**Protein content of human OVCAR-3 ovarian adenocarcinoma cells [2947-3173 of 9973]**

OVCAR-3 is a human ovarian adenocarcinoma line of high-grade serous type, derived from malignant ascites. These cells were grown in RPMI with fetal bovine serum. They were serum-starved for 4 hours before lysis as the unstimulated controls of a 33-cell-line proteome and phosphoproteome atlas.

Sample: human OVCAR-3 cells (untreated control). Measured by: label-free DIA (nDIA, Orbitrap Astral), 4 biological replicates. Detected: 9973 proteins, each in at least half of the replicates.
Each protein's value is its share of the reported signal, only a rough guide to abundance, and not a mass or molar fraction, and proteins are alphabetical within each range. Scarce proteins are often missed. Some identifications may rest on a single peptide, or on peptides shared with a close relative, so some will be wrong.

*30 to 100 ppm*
Medium-chain acyl-CoA ligase ACSF2, mitochondrial (ACSF2); Disintegrin and metalloproteinase domain-containing protein 17 (ADAM17); Gamma-adducin (ADD3); Protein ELYS (AHCTF1); Delta-aminolevulinic acid dehydratase (ALAD); Aldehyde dehydrogenase family 16 member A1 (ALDH16A1); Alpha-1,3/1,6-mannosyltransferase ALG2 (ALG2); N-acetylglucosamine-6-phosphate deacetylase (AMDHD2); Serine/threonine-protein phosphatase 6 regulatory ankyrin repeat subunit A (ANKRD28); AP-1 complex subunit gamma-like 2 (AP1G2); MICOS complex subunit MIC27 (APOOL); Brefeldin A-inhibited guanine nucleotide-exchange protein 2 (ARFGEF2); Rho GTPase-activating protein 17 (ARHGAP17); Rho guanine nucleotide exchange factor 1 (ARHGEF1); Rho guanine nucleotide exchange factor 16 (ARHGEF16); Armadillo repeat-containing X-linked protein 3 (ARMCX3); Activating signal cointegrator 1 complex subunit 2 (ASCC2); Ubiquitin-like modifier-activating enzyme ATG7 (ATG7); ATM interactor (ATMIN); Endoplasmic reticulum transmembrane helix translocase (ATP13A1); V-type proton ATPase 116 kDa subunit a 1 (ATP6V0A1); V-type proton ATPase subunit D (ATP6V1D); Copper-transporting ATPase 1 (ATP7A); Beta-1,4-galactosyltransferase 1 (B4GALT1); BRISC and BRCA1-A complex member 2 (BABAM2); BAR/IMD domain-containing adapter protein 2-like 1 (BAIAP2L1); UPF0489 protein C5orf22 (C5orf22); Coiled-coil domain-containing protein 86 (CCDC86); CCN family member 1 (CCN1); Copper chaperone for superoxide dismutase (CCS).
Cdc42 effector protein 4 (CDC42EP4); CUB domain-containing protein 1 (CDCP1); Centrosomal protein of 131 kDa (CEP131); Chromosome alignment-maintaining phosphoprotein 1 (CHAMP1); Charged multivesicular body protein 1b (CHMP1B); Putative lipid scramblase CLPTM1 (CLPTM1); CCHC-type zinc finger nucleic acid binding protein (CNBP); Cytochrome c oxidase assembly factor 3 homolog, mitochondrial (COA3); Bifunctional coenzyme A synthase (COASY); Carnitine O-palmitoyltransferase 2, mitochondrial (CPT2); Homeobox protein cut-like 1 (CUX1); Dephospho-CoA kinase domain-containing protein (DCAKD); Probable ATP-dependent RNA helicase DDX41 (DDX41); Probable ATP-dependent RNA helicase DDX49 (DDX49); Probable ATP-dependent RNA helicase DDX52 (DDX52); Derlin-1 (DERL1); DnaJ homolog subfamily C member 13 (DNAJC13); Diphthine methyl ester synthase (DPH5); Elongation factor-like GTPase 1 (EFL1); Elongator complex protein 2 (ELP2); ER membrane protein complex subunit 4 (EMC4); ER membrane protein complex subunit 8 (EMC8); Endonuclease G, mitochondrial (ENDOG); Gamma-enolase (ENO2); GTPase Era, mitochondrial (ERAL1); Endoplasmic reticulum aminopeptidase 1 (ERAP1); DNA excision repair protein ERCC-6-like (ERCC6L); Endoplasmic reticulum-Golgi intermediate compartment protein 2 (ERGIC2); Endoplasmic reticulum metallopeptidase 1 (ERMP1); ESF1 homolog (ESF1).
Exocyst complex component 7 (EXOC7); Exocyst complex component 8 (EXOC8); Exosome complex component RRP43 (EXOSC8); FAS-associated factor 1 (FAF1); Fanconi anemia group I protein (FANCI); FHF complex subunit HOOK interacting protein 2A (FHIP2A); Filamin-C (FLNC); tRNA (cytidine(32)/guanosine(34)-2'-O)-methyltransferase (FTSJ1); Polypeptide N-acetylgalactosaminyltransferase 1 (GALNT1); GRIP and coiled-coil domain-containing protein 1 (GCC1); Ganglioside GM2 activator (GM2A); GMP reductase 1 (GMPR); Nucleolar GTP-binding protein 2 (GNL2); Golgin subfamily B member 1 (GOLGB1); Protein GOLM2 (GOLM2); GPI-anchor transamidase component GPAA1 (GPAA1); Gasdermin-E (GSDME); General transcription factor 3C polypeptide 3 (GTF3C3); General transcription factor 3C polypeptide 5 (GTF3C5); Guanylate kinase (GUK1); 5'-deoxynucleotidase HDDC2 (HDDC2); E3 ubiquitin-protein ligase HECTD1 (HECTD1); Probable E3 ubiquitin-protein ligase HERC1 (HERC1); HIG1 domain family member 1A, mitochondrial (HIGD1A); 17S U2 SnRNP complex component HTATSF1 (HTATSF1); Integrator complex subunit 13 (INTS13); Kelch-like ECH-associated protein 1 (KEAP1); Alpha-ketoglutarate dehydrogenase component 4 (KGD4); Sickle tail protein homolog (KIAA1217); Kinesin-like protein KIF13A (KIF13A).
Kinetochore-associated protein 1 (KNTC1); Keratin, type II cytoskeletal 1 (KRT1); Keratin, type I cytoskeletal 13 (KRT13); La-related protein 7 (LARP7); Leucine--tRNA ligase, mitochondrial (LARS2); Leucine carboxyl methyltransferase 1 (LCMT1); DNA ligase 1 (LIG1); DNA ligase 3 (LIG3); LIM and senescent cell antigen-like-containing domain protein 1 (LIMS1); Lipase maturation factor 2 (LMF2); Leucine-rich repeat and WD repeat-containing protein 1 (LRWD1); Protein LSM14 homolog B (LSM14B); Microtubule-actin cross-linking factor 1, isoforms 1/2/3/4/5 (MACF1); Microtubule-associated protein 1S (MAP1S); E3 ubiquitin-protein ligase MARCHF5 (MARCHF5); Serine/threonine-protein kinase MARK2 (MARK2); Methyl-CpG-binding protein 2 (MECP2); Mediator of RNA polymerase II transcription subunit 20 (MED20); Migration and invasion enhancer 1 (MIEN1); Mitochondrial intermediate peptidase (MIPEP); U3 small nucleolar ribonucleoprotein protein MPP10 (MPHOSPH10); Large ribosomal subunit protein uL16m (MRPL16); Large ribosomal subunit protein bL27m (MRPL27); Large ribosomal subunit protein bL33m (MRPL33); Large ribosomal subunit protein bL34m (MRPL34); Large ribosomal subunit protein mL40 (MRPL40); Large ribosomal subunit protein mL44 (MRPL44); Large ribosomal subunit protein mL63 (MRPL57); Small ribosomal subunit protein mS25 (MRPS25); Small ribosomal subunit protein mS26 (MRPS26).
Small ribosomal subunit protein bS6m (MRPS6); NADH-ubiquinone oxidoreductase chain 3 (MT-ND3); Metastasis-associated protein MTA1 (MTA1); Methylenetetrahydrofolate reductase (NADPH) (MTHFR); Unconventional myosin-Vb (MYO5B); NADH dehydrogenase [ubiquinone] 1 alpha subcomplex subunit 6 (NDUFA6); Nuclear factor NF-kappa-B p105 subunit (NFKB1); Nuclear transcription factor Y subunit beta (NFYB); NmrA-like family domain-containing protein 1 (NMRAL1); Nucleolar complex protein 4 homolog (NOC4L); Nucleolar protein 9 (NOP9); ADP-ribose pyrophosphatase, mitochondrial (NUDT9); Origin recognition complex subunit 2 (ORC2); Prolyl 3-hydroxylase 1 (P3H1); Partitioning defective 3 homolog (PARD3); Poly(A)-specific ribonuclease PARN (PARN); Protein mono-ADP-ribosyltransferase PARP9 (PARP9); Pre-B-cell leukemia transcription factor-interacting protein 1 (PBXIP1); Pyruvate carboxylase, mitochondrial (PC); PCNA-associated factor (PCLAF); Sister chromatid cohesion protein PDS5 homolog B (PDS5B); Peroxisomal membrane protein PEX14 (PEX14); Prefoldin subunit 4 (PFDN4); 6-phosphofructo-2-kinase/fructose-2,6-bisphosphatase 2 (PFKFB2); Phosphoglycerate mutase 2 (PGAM2); Phosphatidylinositol-binding clathrin assembly protein (PICALM); Phosphatidylinositol 3-kinase catalytic subunit type 3 (PIK3C3); Phosphatidylinositol 5-phosphate 4-kinase type-2 gamma (PIP4K2C); Serine/threonine-protein kinase N1 (PKN1); 1-phosphatidylinositol 4,5-bisphosphate phosphodiesterase delta-3 (PLCD3).
Pleiotropic regulator 1 (PLRG1); Protein O-glucosyltransferase 1 (POGLUT1); DNA polymerase delta subunit 3 (POLD3); Protein phosphatase 1B (PPM1B); RelA-associated inhibitor (PPP1R13L); Serine/threonine-protein phosphatase 2A 56 kDa regulatory subunit epsilon isoform (PPP2R5E); Serine/threonine-protein phosphatase 6 catalytic subunit (PPP6C); Proteasome subunit beta type-9 (PSMB9); Pumilio homolog 1 (PUM1); Peroxidasin homolog (PXDN); Paxillin (PXN); Queuine tRNA-ribosyltransferase accessory subunit 2 (QTRT2); Rab11 family-interacting protein 1 (RAB11FIP1); Rab-like protein 3 (RABL3); RNA guanine-N7 methyltransferase activating subunit (RAMAC); Ras-related protein Rap-2b (RAP2B); Probable arginine--tRNA ligase, mitochondrial (RARS2); Retinoblastoma-binding protein 5 (RBBP5); RNA-binding protein 5 (RBM5); REST corepressor 3 (RCOR3); Retinol dehydrogenase 13 (RDH13); Telomere-associated protein RIF1 (RIF1); Antiviral innate immune response receptor RIG-I (RIGI); RAB7A-interacting MON1-CCZ1 complex subunit 1 (RIMOC1); Ribosomal oxygenase 2 (RIOX2); Required for meiotic nuclear division protein 1 homolog (RMND1); E3 ubiquitin-protein ligase BRE1B (RNF40); Ribosome production factor 1 (RPF1); Replication termination factor 2 (RTF2); Protein S100-A2 (S100A2).
Deoxynucleoside triphosphate triphosphohydrolase SAMHD1 (SAMHD1); Serine dehydratase-like (SDSL); Superkiller complex protein 2 (SKIC2); Schlafen family member 5 (SLFN5); C-Jun-amino-terminal kinase-interacting protein 4 (SPAG9); SRSF protein kinase 1 (SRPK1); Cohesin subunit SA-1 (STAG1); Syntaxin-4 (STX4); Serine/threonine-protein kinase TAO1 (TAOK1); Tax1-binding protein 3 (TAX1BP3); TBC1 domain family member 8B (TBC1D8B); F-box-like/WD repeat-containing protein TBL1X (TBL1X); TRPM8 channel-associated factor 1 (TCAF1); Testis-expressed protein 10 (TEX10); THO complex subunit 5 (THOC5); Bax inhibitor 1 (TMBIM6); Transmembrane protein 11, mitochondrial (TMEM11); Transmembrane protein 126A (TMEM126A); Protein kish-A (TMEM167A); Transmembrane protein 201 (TMEM201); Cell cycle control protein 50A (TMEM30A); Transmembrane protein 87A (TMEM87A); Thymosin beta-15B (TMSB15B); Transmembrane and ubiquitin-like domain-containing protein 1 (TMUB1); tRNA (uracil-5-)-methyltransferase homolog A (TRMT2A); CCA tRNA nucleotidyltransferase 1, mitochondrial (TRNT1); tRNA-splicing endonuclease subunit Sen15 (TSEN15); Tubulin beta-8 chain (TUBB8); Ubiquitin-associated protein 2 (UBAP2); Ubiquitin-conjugating enzyme E2 G2 (UBE2G2).
Ubiquitin-conjugating enzyme E2 H (UBE2H); Ubiquitin-protein ligase E3A (UBE3A); UbiA prenyltransferase domain-containing protein 1 (UBIAD1); Ufm1-specific protease 2 (UFSP2); E3 ubiquitin-protein ligase UHRF1 (UHRF1); Cytochrome b-c1 complex subunit Rieske, mitochondrial (UQCRFS1); Unconventional prefoldin RPB5 interactor 1 (URI1); Ubiquitin carboxyl-terminal hydrolase 48 (USP48); Utrophin (UTRN); Tubulinyl-Tyr carboxypeptidase 2 (VASH2); Vacuolar protein sorting-associated protein 18 homolog (VPS18); Vacuolar protein sorting-associated protein 28 homolog (VPS28); Vacuolar protein sorting-associated protein 45 (VPS45); WD repeat and HMG-box DNA-binding protein 1 (WDHD1); 5'-3' exoribonuclease 1 (XRN1); YEATS domain-containing protein 4 (YEATS4); Zinc finger protein ZPR1 (ZPR1).